Proteome of germinal vesicle–stage mouse oocytes (rows 1–249 of 1494)

Fully grown mouse oocytes arrested at the germinal vesicle (GV) stage, before meiotic resumption, were freed of the zona pellucida with acidified medium, washed and analysed by low-input label-free mass spectrometry. At this stage the oocyte is transcriptionally quiet and relies on stored maternal mRNAs and proteins to complete meiosis and support early embryonic development.

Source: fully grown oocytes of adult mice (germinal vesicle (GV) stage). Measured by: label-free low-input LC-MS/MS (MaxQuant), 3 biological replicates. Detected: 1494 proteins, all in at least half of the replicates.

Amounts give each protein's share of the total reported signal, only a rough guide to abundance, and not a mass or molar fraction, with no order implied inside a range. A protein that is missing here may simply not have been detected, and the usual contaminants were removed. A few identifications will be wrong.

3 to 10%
Actin, beta (Actb); Heat shock protein 90, alpha (Cytosolic), class A member 1 (Hsp90aa1); Uncharacterized protein (Hspa8); L-lactate dehydrogenase (Ldhb); Ubiquitin carboxyl-terminal hydrolase (Uchl1).

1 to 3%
DNA (cytosine-5)-methyltransferase (Dnmt1); Elongation factor 1-alpha (Eef1a1); Predicted gene 20509 (Gm20509); Heat shock protein 90, beta (Grp94), member 1 (Hsp90b1); 78 kDa glucose-regulated protein (Hspa5); NACHT, LRR and PYD domains-containing protein 14 (Nlrp14); NACHT, LRR and PYD domains-containing protein 4F (Nlrp4f); Peroxiredoxin-1 (Prdx1); RNI-like protein (Q9EPG7); Tle6 protein (Tle6); Tubulin alpha chain (Tuba1c); Tubulin beta chain (Tubb2b).

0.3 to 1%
Aldo-keto reductase family 1, member B3 (Aldose reductase) (Akr1b3); Aldedh domain-containing protein (Aldh2); 4-trimethylaminobutyraldehyde dehydrogenase (Aldh9a1); Fructose-bisphosphate aldolase (Aldoa); Metalloendopeptidase (Astl); Phosphoglycerate mutase (Bpgm); Uncharacterized protein (Calr); Cofilin, non-muscle isoform (Cfl1); Clathrin heavy chain (Cltc); F-box and WD-40 domain protein 24 (Fbxw24); Glucose-6-phosphate 1-dehydrogenase (G6pdx); Glyceraldehyde-3-phosphate dehydrogenase (Gapdh); Rab GDP dissociation inhibitor (Gdi2); Glycogenin (Gyg); Heat shock protein 84b (Hsp90ab1); Heat shock protein 105 kDa (Hsph1); Isoleucyl-tRNA synthetase (Iars2); Myosin_tail_1 domain-containing protein (Myh9); NACHT (Nlrp2); Nucleoplasmin-2 (Npm2); ADP-sugar pyrophosphatase (Nudt5); 2,5-oligoadenylate synthetase-like 7 (Oas1e).
Protein disulfide-isomerase (P4hb); Protein-arginine deiminase type-6 (Padi6); Protein disulfide-isomerase A3 (Pdia3); Phosphatidylethanolamine binding protein 1 (Pebp1); Peroxisomal trans-2-enoyl-CoA reductase (Pecr); Pyruvate kinase (Pkm); Peptidyl-prolyl cis-trans isomerase (Ppia); Prdx2 protein (Prdx2); Peroxiredoxin-4 (Prdx4); FERM domain-containing protein (Rdx); 40S ribosomal protein S27a (Rps27a); S-phase kinase-associated protein 1 (Skp1); Tubulin beta chain (Tubb4b); Ubiquitin-activating enzyme E1 (Uba1); E3 ubiquitin-protein ligase UHRF1 (Uhrf1); Y box protein 2 (Ybx2); 14-3-3 protein gamma subtype (Ywhag); 14-3-3 protein theta (Ywhaq); 14-3-3 protein zeta/delta (Ywhaz); BED-type domain-containing protein (Zbed3).

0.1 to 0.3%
Lysine ketoglutarate reductase (Aass); ATP-binding cassette, sub-family C (CFTR/MRP), member 1 (Abcc1); Uncharacterized protein (Acat1); Gamma actin-like protein (Actg1); Non-muscle alpha-actinin 4 (Actn4); Adenylosuccinate synthetase isozyme 2 (Adss); Aldehyde reductase (Akr1a1); Alpha-aminoadipic semialdehyde dehydrogenase (Aldh7a1); Annexin (Anxa7); ATP synthase subunit alpha (Atp5a1); Calmodulin (Calm1); CCT-beta (Cct2); T-complex protein 1 subunit gamma (Cct3); CCT-theta (Cct8); ADF-H domain-containing protein (Cfl2); L-gulonate 3-dehydrogenase (Cryl1); CULLIN_2 domain-containing protein (Cul1); DNA damage-binding protein 1 (Ddb1); RNA helicase (Ddx19b); Proteasome adapter and scaffold protein ECM29 (Ecpas); Eea1 protein (Eea1); Tr-type G domain-containing protein (Eef2); 2-phospho-D-glycerate hydro-lyase (EG433182).
RNA helicase (Eif4a1); Uncharacterized protein (Eif4enif1); Elongin-C (Eloc); Fatty acid binding protein 5, epidermal (Fabp5); F-box and WD-40 domain protein 16 (Fbxw16); Expressed sequence C85627 (Fbxw18); F-box and WD-40 domain protein 19 (Fbxw19); F-box and WD-40 domain protein 21 (Fbxw21); F-box and WD-40 domain protein 26 (Fbxw26); F-box and WD-40 domain protein 28 (Fbxw28); Ferritin (Ftdc1); Glucose-6-phosphate isomerase (Gpi1); Heat shock 70 kDa protein 4 (Hspa4); 60 kDa heat shock protein, mitochondrial (Hspd1); 10 kDa heat shock protein, mitochondrial (Hspe1); Insulin-like growth factor 2 mRNA-binding protein 2 (Igf2bp2); MICOS complex subunit MIC60 (Immt); Importin N-terminal domain-containing protein (Kpnb1); Uncharacterized protein (Lcp1); Malate dehydrogenase (Mdh2); Myotubularin-related protein 14 (Mtmr14); Major vault protein (Mvp); Myosin-11 (Myh11).
Myl6 protein (Myl6); Unconventional myosin-Vb (Myo5b); Nucleosome assembly protein 1-like 4 (Nap1l4); NLR family, pyrin domain containing 9B (Nlrp9b); 2-oxoglutarate dehydrogenase, mitochondrial (Ogdh); Polyadenylate-binding protein 1-like (Pabpc1l); Peroxisomal N1-acetyl-spermine/spermidine (Paox); Pdcd6ip protein (Pdcd6ip); Protein disulfide-isomerase A4 (Pdia4); Profilin (Pfn1); Uncharacterized protein (Spin1); Hsc70-interacting protein (St13); Uncharacterized protein (Stip1); ERIC1 (Tacc3); Thymosin beta (Tmsb10); Tubulin beta chain (Tubb6); UBC core domain-containing protein (Ube2d3); Uncharacterized protein (Uhrf2); Uncharacterized protein (Vcp); WD repeat domain 1 (Wdr1); 14_3_3 domain-containing protein (Ywhae); Zona pellucida sperm-binding protein 3 (Zp3).

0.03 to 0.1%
Acyl-coenzyme A oxidase (Acox3); Afadin (Afdn); Apoptosis-inducing factor 1, mitochondrial (Aifm1); Adenylate kinase 4, mitochondrial (Ak4); A-kinase anchor protein 12 (Akap12); Aldo-keto reductase family 1, member B10 (aldose reductase) (Akr1b10); Annexin (Anxa6); Acyl-peptide hydrolase (Apeh); ADP-ribosylation factor-like protein 8B (Arl8b); Sodium/potassium-transporting ATPase subunit alpha (Atp1a1); Endoplasmic reticulum class 1/2 Ca(2+) ATPase (Atp2a2); Calcium-transporting ATPase (Atp2c1); CHCH domain-containing protein (AU015836).
Uncharacterized protein (Cand1); Uncharacterized protein (Canx); T-complex protein 1 subunit delta (Cct4); Chaperonin containing Tcp1, subunit 6a (Zeta) (Cct6a); T-complex protein 1 subunit eta (Cct7); Protein CDV3 (Cdv3); Coatomer subunit alpha (Copa); COP9 signalosome complex subunit 2 (Cops2); COP9 signalosome complex subunit 4 (Cops4); Coronin (Coro1c); Cytoplasmic polyadenylation element-binding protein 1 (Cpeb1); Cullin-4B (Cul4b); Dihydrolipoyl dehydrogenase (Dld).
DnaJ (Hsp40) homolog, subfamily A, member 1 (Dnaja1); Uncharacterized protein (Dnaja2); DnaJ homolog subfamily C member 7 (Dnajc7); Developmental pluripotency-associated protein 3 (Dppa3); MKIAA0325 protein (Dync1h1); Dynein light chain (Dynll1); Dynein light chain (Dynll2); Elongation factor 1-delta (Eef1d); Elongation factor 1-gamma (Eef1g); Protein-synthesizing GTPase (Eif2s3x); Eukaryotic translation initiation factor 5A (Eif5a); Glutamyl-tRNA synthetase (Eprs); Filamin, alpha (Flna).
Ferritin (Ftdc2); Uncharacterized protein (G3bp2); Guanine deaminase (Gda); Uncharacterized protein (Glrx); COP9 signalosome complex subunit 1 (Gps1); Glutathione peroxidase (Gpx4); Glutathione S-transferase (Gstm5); GST class-pi (Gstp1); Histone H2A (H2aj); Histidine triad nucleotide-binding protein 1 (Hint1); Histone H4 (Hist2h4); Heterogeneous nuclear ribonucleoproteins A2/B1 (Hnrnpa2b1); Uncharacterized protein (Hsd17b4).
Hyou1 protein (Hyou1); HN1-like protein (Jpt2); Importin subunit alpha (Kpna2); Kinectin (Ktn1); L-lactate dehydrogenase (Ldhc); Lon protease homolog, mitochondrial (Lonp1); Protein LSM14 homolog B (Lsm14b); Membrane-associated ring finger (C3HC4) 5 (Marchf5); Malic enzyme (Me2); Macrophage migration inhibitory factor (Mif); Myosin-10 (Myh10); Unconventional myosin-Ib (Myo1b); Nuclear autoantigenic sperm protein (Nasp).
Glioblastoma amplified sequence (Nipsnap2); NLR family, pyrin domain containing 4B (Nlrp4b); 2-5olygoadenylate synthetase 1c (Oas1c); Ogdhl protein (Ogdhl); Oog4 protein (Oog4); Ubiquitinyl hydrolase 1 (Otub1); Polyadenylate-binding protein (Pabpc4); Platelet-activating factor acetylhydrolase IB subunit alpha (Pafah1b1); Maillard deglycase (Park7); Poly(rC)-binding protein 2 (Pcbp2); Programmed cell death 5 (Pdcd5); Uncharacterized protein (Pdia6); Phosphoglycerate kinase (Pgk1).
CDP-diacylglycerol--glycerol-3-phosphate 3-phosphatidyltransferase (Pgs1); Pyruvate kinase (Pklr); Phospholipase A-2-activating protein (Plaa); Uncharacterized protein (Pls1); Uncharacterized protein (Ppp2r1a); Peroxiredoxin-5 (Prdx5); 26S proteasome non-ATPase regulatory subunit 9 (Psmd9); Prostaglandin E synthase 3 (Ptges3); Glutaminyl-tRNA synthetase (Qars); RAB11B protein (Rab11b); Ras-related protein Rab-14 (Rab14); RAB1A, member RAS oncogene family (Rab1a); small monomeric GTPase (Rab2a).
Ras-related protein Rab-7a (Rab7); Uncharacterized protein (Rad23b); GTP-binding nuclear protein Ran (Ran); RNA-binding protein with multiple-splicing 2 (Rbpms2); Retinol dehydrogenase 11 (Rdh11); Rhpn2 protein (Rhpn2); RING-type E3 ubiquitin transferase (Rnf114); Dolichyl-diphosphooligosaccharide--protein glycosyltransferase subunit 1 (Rpn1); 40S ribosomal protein S3a (Rps3a1); 40S ribosomal protein S8 (Rps8); Laminin receptor (Rpsa); Uncharacterized protein (Slc25a5); T-complex protein 1 (Tcp1).
Thimet oligopeptidase (Thop1); Transketolase (Tkt); Tumor protein D52 (Tpd52); Triosephosphate isomerase (Tpi1); Translationally-controlled tumor protein (Tpt1); TSC22 domain family protein 1 (Tsc22d1); Tubulin alpha chain (Tuba3a); Tubulin alpha chain (Tuba4a); Thioredoxin domain-containing protein 5 (Txndc5); Ubiquitinyl hydrolase 1 (Usp9x); Vesicle-associated membrane protein-associated protein A (Vapa); Vat1 protein (Vat1); Voltage-dependent anion-selective channel protein 3 (Vdac3).
Csda protein (Ybx3); Zygote arrest protein 1 (Zar1); Zinc finger, BED type-containing 5 (Zbed5); Zona pellucida glycoprotein 1 (Zp1); Zona pellucida glycoprotein 2 (Zp2).

Alongside abundant housekeeping enzymes, chaperones and cytoskeletal proteins, the top of the list holds maternal-effect and oocyte-restricted proteins such as Tle6, Nlrp14, Nlrp4f, Nlrp2, Npm2, Zbed3, the oocyte form of Dnmt1 and Uhrf1. Several of these belong to the subcortical maternal complex, which is needed for early embryonic development. Ybx2, an oocyte RNA-binding protein that stores maternal mRNAs, also ranks highly.